# Sinapic acid

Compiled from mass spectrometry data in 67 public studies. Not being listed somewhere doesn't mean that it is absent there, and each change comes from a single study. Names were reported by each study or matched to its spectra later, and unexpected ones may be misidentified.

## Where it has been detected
• feces (Mus musculus): 4 studies
• cecal contents (Mus musculus): 4 studies
• feces (Homo sapiens): 3 studies
• shoot (Arabidopsis thaliana): 2 studies
• whole plant (Arabidopsis thaliana): 2 studies
• leaf (Brassica oleracea): 2 studies
• stool (Homo sapiens): 2 studies
• leaf (Lactuca sativa): 2 studies
• cecum (Mus musculus): 2 studies
• leaf (Oryza sativa): 2 studies
• plant tissue (Aconitum carmichaelii): 1 study
• plant tissue (Albizia julibrissin): 1 study
• edible part (Allium cepa): 1 study
• several tissues (Allium macrostemon): 1 study
• edible part (Allium sativum): 1 study
• fruit (Ananas comosus): 1 study
• herb (Anethum graveolens): 1 study
• seedling (Arabidopsis thaliana): 1 study
• seedling shoots (Arabidopsis thaliana): 1 study
• inflorescence (Arabidopsis thaliana): 1 study
• leaf (Arabidopsis thaliana): 1 study
• root (Arabidopsis thaliana): 1 study
• plant tissue (Arundina graminifolia): 1 study
• plant tissue (Astragalus membranaceus): 1 study
• plant tissue (Begonia cucullata): 1 study
• plant tissue (Bergenia purpurascens): 1 study
• leaf (Brassica juncea): 1 study
• hypocotyl explant (Brassica napus): 1 study
• leaf (Brassica nigra): 1 study
• cabbage (Brassica rapa): 1 study
• duodenum (Canis lupus familiaris): 1 study
• ileum (Canis lupus familiaris): 1 study
• colon (Canis lupus familiaris): 1 study
• rectum (Canis lupus familiaris): 1 study
• mixed tissues (Carica papaya): 1 study
• plant tissue (Cercis glabra): 1 study
• plant tissue (Cheniella glauca): 1 study
• edible part (Cicer arietinum): 1 study
• plant tissue (Cinnamomum camphora): 1 study
• fruit peel (Citrus paradisi): 1 study
• fruit flesh (Citrus reticulata): 1 study
• orange (Citrus sinensis): 1 study
• several tissues (Citrus trifoliata): 1 study
• fruit peel (Citrus x paradisi): 1 study
• plant tissue (Clematis chinensis): 1 study
• plant tissue (Coptis chinensis): 1 study
• several tissues (Coriandrum sativum): 1 study
• fruit (Cormus domestica): 1 study
• mixed tissues (Crataegus pinnatifida): 1 study
• leaf (Cucumis melo): 1 study
• plant tissue (Cucurbita moschata): 1 study
• plant tissue (Cycas revoluta): 1 study
• plant tissue (Cyperus rotundus): 1 study
• plant tissue (Dioscorea bulbifera): 1 study
• fruit (Eriobotrya japonica): 1 study
• plant tissue (Erythrina variegata): 1 study
• feces (Felis catus): 1 study
• mixed tissues (Ficus carica): 1 study
• plant tissue (Forsythia viridissima): 1 study
• plant tissue (Glycine max): 1 study
• edible part (Glycine max): 1 study
• plant tissue (Hemerocallis fulva): 1 study
• jejunum lumen (Homo sapiens): 1 study
• intestinal lumen (Homo sapiens): 1 study
• plant tissue (Illicium henryi): 1 study
• plant tissue (Indigofera bungeana): 1 study
• plant tissue (Juncus setchuensis): 1 study
• edible part (Lactuca sativa): 1 study
• whole plant (Leonurus japonicus): 1 study
• plant tissue (Lespedeza thunbergii subsp. formosa): 1 study
• silage (Medicago sativa): 1 study
• several tissues (Michelia maudiae): 1 study
• ileum (Mus musculus): 1 study
• stomach (Mus musculus): 1 study
• cecal contents (Mus musculus with Clostridioides difficile): 1 study
• cecal contents (Mus musculus with Clostridium sporogenes): 1 study
• feces (Mus musculus with Clostridium sporogenes): 1 study
• blood serum (Mus musculus): 1 study
• urine (Mus musculus): 1 study
• cecal contents (Mus musculus with Bacteroides thetaiotaomicron with Clostridium sporogenes with Escherichia coli): 1 study
• cecal contents (Mus musculus with Bacteroides thetaiotaomicron with Clostridium sporogenes with Escherichia coli with Clostridioides difficile): 1 study
• cecum (Mus musculus with Escherichia coli): 1 study
• cecal contents (Mus musculus with Eggerthella lenta): 1 study
• large intestine contents (Mus musculus): 1 study
• large intestine contents (Mus musculus with Eggerthella lenta): 1 study
• small intestine contents (Mus musculus): 1 study
• small intestine contents (Mus musculus with Eggerthella lenta): 1 study
• stomach contents (Mus musculus): 1 study
• mid small intestine contents (Mus musculus): 1 study
• distal small intestine contents (Mus musculus): 1 study
• colon contents (Mus musculus): 1 study
• edible part (Musa acuminata): 1 study
• plant tissue (Oenanthe javanica): 1 study
• plant tissue (Opuntia dillenii): 1 study
• plant tissue (Ormosia hosiei): 1 study
• grain (Oryza sativa): 1 study
• mixed tissues (Oryza sativa): 1 study
• whole plant (Oryza sativa): 1 study
• flag leaf (Oryza sativa): 1 study
• several tissues (Osmanthus fragrans): 1 study
• leaf (Panicum maximum): 1 study
• plant tissue (Passiflora edulis): 1 study
• plant tissue (Perilla frutescens): 1 study
• plant tissue (Persicaria chinensis): 1 study
• edible part (Phaseolus vulgaris): 1 study
• fruit (Phoenix dactylifera): 1 study
• plant tissue (Phyllostachys edulis): 1 study
• plant tissue (Pinellia ternata): 1 study
• leaf (Piper): 1 study
• plant extract (Piper arboreum): 1 study
• plant tissue (Pithecellobium dulce): 1 study
• plant tissue (Platycodon grandiflorus): 1 study
• plant tissue (Pleuropterus multiflorus): 1 study
• plant tissue (Polygonatum cyrtonema): 1 study
• leaf (Populus tremula x Populus tremuloides): 1 study
• plant tissue (Portulaca oleracea): 1 study
• several tissues (Raphanus sativus): 1 study
• feces (Rattus norvegicus): 1 study
• plant tissue (Rhynchosia volubilis): 1 study
• plant tissue (Rostellularia procumbens): 1 study
• mixed tissues (Sagittaria trifolia): 1 study
• plant tissue (Schisandra chinensis): 1 study
• plant tissue (Scutellaria barbata): 1 study
• plant tissue (Selaginella moellendorffii): 1 study
• herbarium specimen (Solanum cladotrichum): 1 study
• ovary (Solanum lycopersicum): 1 study
• fruit endocarp (Solanum lycopersicum): 1 study
• fruit locular tissue (Solanum lycopersicum): 1 study
• fruit mesocarp (Solanum lycopersicum): 1 study
• fruit placenta (Solanum lycopersicum): 1 study
• root (Solanum lycopersicum): 1 study
• seed (Solanum lycopersicum): 1 study
• seedling (Solanum lycopersicum): 1 study
• fruit skin (Solanum lycopersicum): 1 study
• stem (Solanum lycopersicum): 1 study
• fruit (Solanum melongena): 1 study
• herbarium specimen (Solanum swartzianum): 1 study
• tuber skin (Solanum tuberosum with Colletotrichum coccodes): 1 study
• root (Sorghum bicolor): 1 study
• plant tissue (Stemona japonica): 1 study
• plant tissue (Tamarindus indica): 1 study
• mixed tissues (Taxus wallichiana): 1 study
• cranberry juice (Vaccinium macrocarpon): 1 study
• plant tissue (Wisteria sinensis): 1 study
• several tissues (Zea mays): 1 study
• shoot (Zea mays): 1 study
• edible part (Zea mays): 1 study
• gut (microbial community with Mus musculus): 1 study
• feces (microbial community with Mus musculus): 1 study
• feces (microbial community with Nasua nasua): 1 study
• feces (microbial community with Ursus thibetanus): 1 study
• feces (microbial community with Canis lupus familiaris): 1 study
• feces (microbial community with Homo sapiens): 1 study

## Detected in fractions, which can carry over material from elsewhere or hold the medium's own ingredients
• fermenting apple juice, supernatant (microbial community with Malus domestica): 1 study

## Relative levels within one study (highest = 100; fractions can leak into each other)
• Canis lupus familiaris: rectum 100, colon 82, ileum 22, duodenum 12

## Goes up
• amoxicillin vs vehicle [luminal contents of the cecum of C57BL/6 mice]: 12× (n=6)
• fiber-rich vs fiber-free diet, both colonized with 14SM [cecal contents of BALB/c mice colonized with a 14-member synthetic human gut microbiota]: quantified only in 14SM fiber-rich (n=4)
• amoxicillin vs vehicle [luminal contents of the colon of C57BL/6 mice]: 4.6× (n=5)
• clindamycin with synbiotic (end of 21-day treatment) vs baseline [feces of healthy adult domestic shorthair research cats]: 7× (n=7)

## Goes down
• restraint stress (collected 45 min later) vs naive [caecal contents of adult male conventional C57BL/6J mice]: 2.1× (n=7)
• clindamycin with placebo (days 26-28) vs baseline [feces of healthy adult domestic shorthair cats]: 3.1× (n=8)
• clindamycin with synbiotic (days 26-28) vs baseline [feces of healthy adult domestic shorthair cats]: 6.3× (n=8)
• procera mutant vs wild type, 2 days after anthesis, no pollination [ovaries of Micro-Tom tomato plants]: 38× (n=6)

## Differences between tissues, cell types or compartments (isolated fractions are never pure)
• colon vs ileum [intestinal contents of healthy adult dogs]: 6.5× higher (n=6)